## Proteins co-purifying with V5-tagged OAS1 from interferon-treated human A549 cells

2'-5'-oligoadenylate synthase 1 (OAS1) is an interferon-induced enzyme that senses double-stranded RNA. It makes 2'-5'-linked oligoadenylates, which activate RNase L to degrade viral and cellular RNA. V5-tagged OAS1 was induced with doxycycline in human A549 cells, treated with interferon-alpha (500 U/ml, 16 h), pulled down with anti-V5 beads and compared with a V5-EGFP control pull-down.

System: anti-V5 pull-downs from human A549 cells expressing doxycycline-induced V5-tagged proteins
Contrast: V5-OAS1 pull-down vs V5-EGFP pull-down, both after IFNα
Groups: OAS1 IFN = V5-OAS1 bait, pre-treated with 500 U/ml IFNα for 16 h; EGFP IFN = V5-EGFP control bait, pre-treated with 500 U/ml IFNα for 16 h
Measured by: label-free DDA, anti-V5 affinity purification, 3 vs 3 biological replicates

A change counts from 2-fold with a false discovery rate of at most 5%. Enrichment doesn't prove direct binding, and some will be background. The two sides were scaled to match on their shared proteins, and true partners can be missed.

Of 204 proteins compared, 1 was enriched.

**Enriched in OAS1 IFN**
OAS1 (2'-5'-oligoadenylate synthase 1): 1600×, q=5e-05.

No protein other than the OAS1 bait is clearly enriched.